== Tocopherol ==

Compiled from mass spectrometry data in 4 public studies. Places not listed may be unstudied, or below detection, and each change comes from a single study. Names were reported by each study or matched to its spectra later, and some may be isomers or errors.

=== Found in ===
  seedling shoots (Arabidopsis thaliana)	1 study
  cultured cells (Chlamydomonas reinhardtii)	1 study
  blood plasma (Mus musculus)	1 study
  embryonic cerebrospinal fluid (Mus musculus)	1 study
  blood serum (Mus musculus)	1 study